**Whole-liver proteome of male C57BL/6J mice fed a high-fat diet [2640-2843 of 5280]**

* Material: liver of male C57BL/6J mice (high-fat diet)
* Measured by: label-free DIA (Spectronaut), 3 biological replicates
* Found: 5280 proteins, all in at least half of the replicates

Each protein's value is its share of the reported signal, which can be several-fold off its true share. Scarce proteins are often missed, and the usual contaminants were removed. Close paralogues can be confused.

| symbol | share (ppm) | seen in |
| --- | --- | --- |
| Cpsf6 | 32 | 3/3 |
| Masp1 | 32 | 3/3 |
| Gps1 | 32 | 3/3 |
| Ccdc93 | 32 | 3/3 |
| Sil1 | 32 | 3/3 |
| Mtap | 32 | 3/3 |
| Mtus1 | 32 | 3/3 |
| Cybc1 | 32 | 3/3 |
| Ago2 | 32 | 3/3 |
| Lypla2 | 32 | 3/3 |
| Hprt1 | 32 | 3/3 |
| Stat1 | 32 | 3/3 |
| Pid1 | 32 | 3/3 |
| Insr | 32 | 3/3 |
| Cdc5l | 32 | 3/3 |
| Ralb | 31 | 3/3 |
| Mdp1 | 31 | 3/3 |
| Cdc73 | 31 | 3/3 |
| Vps53 | 31 | 2/3 |
| Myh11 | 31 | 3/3 |
| Txndc11 | 31 | 3/3 |
| Gfm2 | 31 | 3/3 |
| Eif4h | 31 | 3/3 |
| Tnpo1 | 31 | 3/3 |
| Septin8 | 31 | 3/3 |
| Ptp4a2 | 31 | 3/3 |
| Pofut1 | 31 | 3/3 |
| Sirt5 | 31 | 3/3 |
| Osbpl1a | 31 | 3/3 |
| Rbpms2 | 31 | 3/3 |
| Atp6v1h | 31 | 3/3 |
| Jmjd8 | 31 | 3/3 |
| Ireb2 | 31 | 3/3 |
| Dxo | 31 | 3/3 |
| Aamdc | 31 | 3/3 |
| Relch | 31 | 3/3 |
| Dpysl3 | 31 | 2/3 |
| Pomt2 | 31 | 3/3 |
| Slc35a3 | 31 | 2/3 |
| Palld | 31 | 3/3 |
| Cct5 | 31 | 3/3 |
| Mrps11 | 31 | 3/3 |
| Tmpo | 31 | 3/3 |
| Psma3 | 31 | 3/3 |
| Bzw1 | 31 | 3/3 |
| Ap5b1 | 30 | 3/3 |
| Bnip3l | 30 | 3/3 |
| Tm9sf2 | 30 | 3/3 |
| Pcmt1 | 30 | 3/3 |
| Hint3 | 30 | 3/3 |
| Prorsd1 | 30 | 3/3 |
| Timm50 | 30 | 3/3 |
| Bola1 | 30 | 3/3 |
| Prpf39 | 30 | 3/3 |
| Ccny | 30 | 3/3 |
| Vps4b | 30 | 3/3 |
| Arhgef7 | 30 | 3/3 |
| Ubxn6 | 30 | 3/3 |
| Wipi1 | 30 | 2/3 |
| Gm2a | 30 | 3/3 |
| Eif4g3 | 30 | 3/3 |
| Gcgr | 30 | 3/3 |
| Psmg3 | 30 | 3/3 |
| Vps51 | 30 | 3/3 |
| Sirt3 | 30 | 3/3 |
| Ascc3 | 30 | 3/3 |
| Ctsh | 30 | 3/3 |
| Mrpl38 | 30 | 3/3 |
| Trappc5 | 30 | 3/3 |
| Ddx46 | 30 | 3/3 |
| Higd1a | 30 | 2/3 |
| Arl8b | 30 | 3/3 |
| Vps52 | 30 | 3/3 |
| Lmnb1 | 30 | 3/3 |
| Ctnna1 | 30 | 3/3 |
| MGI:1924672 | 30 | 3/3 |
| Fis1 | 30 | 3/3 |
| Gbp7 | 30 | 3/3 |
| Vps13a | 30 | 3/3 |
| Ppip5k2 | 30 | 3/3 |
| Txndc15 | 30 | 3/3 |
| Nadk | 30 | 3/3 |
| Pigk | 30 | 3/3 |
| Yme1l1 | 30 | 2/3 |
| Bop1 | 30 | 3/3 |
| Txnrd2 | 30 | 3/3 |
| Fscn1 | 30 | 3/3 |
| Usp34 | 30 | 3/3 |
| Crip1 | 30 | 3/3 |
| Eif4b | 30 | 3/3 |
| Sypl1 | 30 | 3/3 |
| Arpc1a | 30 | 3/3 |
| Ddx3y | 30 | 3/3 |
| Svs1 | 30 | 3/3 |
| Exosc6 | 30 | 3/3 |
| Emg1 | 30 | 3/3 |
| Steap3 | 30 | 3/3 |
| Ctbp1 | 30 | 3/3 |
| Dazap1 | 30 | 3/3 |
| Pex13 | 30 | 3/3 |
| Bcl2l13 | 30 | 3/3 |
| Oxa1l | 30 | 3/3 |
| Impdh2 | 30 | 3/3 |
| Ddo | 30 | 3/3 |
| Flii | 30 | 3/3 |
| Pde3b | 30 | 3/3 |
| Stab2 | 30 | 3/3 |
| Dio1 | 30 | 2/3 |
| Ehd2 | 30 | 3/3 |
| Ddhd2 | 29 | 3/3 |
| Dnajc25 | 29 | 3/3 |
| Ralgapb | 29 | 3/3 |
| Dnajc7 | 29 | 3/3 |
| Itih2 | 29 | 3/3 |
| Pafah2 | 29 | 3/3 |
| Ercc4 | 29 | 3/3 |
| Smpd4 | 29 | 3/3 |
| Gjb1 | 29 | 3/3 |
| Pdlim5 | 29 | 3/3 |
| Cdo1 | 29 | 3/3 |
| Camk1 | 29 | 2/3 |
| Slc30a10 | 29 | 3/3 |
| B3galt1 | 29 | 3/3 |
| Baiap2l1 | 29 | 3/3 |
| Nudt5 | 29 | 3/3 |
| Sympk | 29 | 3/3 |
| Macf1 | 29 | 3/3 |
| Tpd52 | 29 | 3/3 |
| Adss1 | 29 | 3/3 |
| Nfkb1 | 29 | 3/3 |
| Cnot11 | 29 | 3/3 |
| Osbpl8 | 29 | 3/3 |
| Mak16 | 29 | 3/3 |
| Rbbp7 | 29 | 3/3 |
| Ppp2r5a | 29 | 3/3 |
| Esam | 29 | 3/3 |
| Coa7 | 29 | 3/3 |
| Srp14 | 29 | 3/3 |
| Cyp4f13 | 29 | 3/3 |
| Ngly1 | 29 | 3/3 |
| Akap13 | 29 | 3/3 |
| Ttc7a | 29 | 3/3 |
| Psph | 29 | 3/3 |
| Apoc4 | 29 | 3/3 |
| Rbm28 | 29 | 3/3 |
| Ppp5c | 29 | 3/3 |
| Acta2/Actg2 | 29 | 3/3 |
| Ppp1r14b | 29 | 3/3 |
| Snrpb2 | 29 | 3/3 |
| Epm2aip1 | 29 | 3/3 |
| Rpl22l1 | 29 | 3/3 |
| Osmr | 29 | 2/3 |
| Top3b | 28 | 3/3 |
| Ccdc25 | 28 | 3/3 |
| Larp4b | 28 | 3/3 |
| Metap2 | 28 | 3/3 |
| Pla2g6 | 28 | 3/3 |
| Gnpda1 | 28 | 3/3 |
| Tfrc | 28 | 3/3 |
| Avl9 | 28 | 2/3 |
| Kif5b | 28 | 3/3 |
| Eif3d | 28 | 3/3 |
| Epb41l5 | 28 | 3/3 |
| Srp19 | 28 | 3/3 |
| Commd4 | 28 | 3/3 |
| Pcbd2 | 28 | 3/3 |
| Nup88 | 28 | 3/3 |
| Trex1 | 28 | 3/3 |
| Neu1 | 28 | 2/3 |
| Eml4 | 28 | 3/3 |
| Psme4 | 28 | 3/3 |
| Anks1a | 28 | 3/3 |
| Slc35a1 | 28 | 2/3 |
| Mug2 | 28 | 3/3 |
| Tfam | 28 | 3/3 |
| Srp9 | 28 | 2/3 |
| Ssbp1 | 28 | 3/3 |
| Wdr48 | 28 | 3/3 |
| Ddc | 28 | 3/3 |
| Pomgnt1 | 28 | 3/3 |
| Chd4 | 28 | 3/3 |
| Tpp1 | 28 | 3/3 |
| Clint1 | 28 | 3/3 |
| Tlr9 | 28 | 3/3 |
| Mcfd2 | 28 | 3/3 |
| Pi4k2a | 28 | 3/3 |
| Mid1ip1 | 28 | 3/3 |
| Smim11 | 28 | 3/3 |
| Eif3m | 28 | 3/3 |
| Faf1 | 28 | 3/3 |
| Saa4 | 28 | 2/3 |
| Etnppl | 28 | 3/3 |
| Mrpl3 | 28 | 3/3 |
| Slc30a5 | 28 | 3/3 |
| Fam234a | 28 | 3/3 |
| Rragd | 28 | 3/3 |
| Csnk1a1 | 28 | 3/3 |
| Top2b | 28 | 3/3 |
| Slc23a2 | 28 | 3/3 |
| Pxdn | 28 | 2/3 |
| Kat5 | 28 | 3/3 |
| Cyp2c54 | 28 | 3/3 |
| Setmar | 28 | 3/3 |
| Thrsp | 28 | 3/3 |